## Candida albicans orf19.12079 (DLH domain-containing protein)

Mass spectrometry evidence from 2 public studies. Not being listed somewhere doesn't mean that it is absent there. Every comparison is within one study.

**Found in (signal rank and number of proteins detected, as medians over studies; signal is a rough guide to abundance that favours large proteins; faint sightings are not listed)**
cultured cells	rank 720 of 3300 (1 study)
bone marrow-derived macrophages (Mus musculus with Candida albicans)	rank 1700 of 9300 (1 study)

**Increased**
YNB-NAG vs YNB minimal medium [Candida albicans SC5314 cells]: 2.3x (n=4)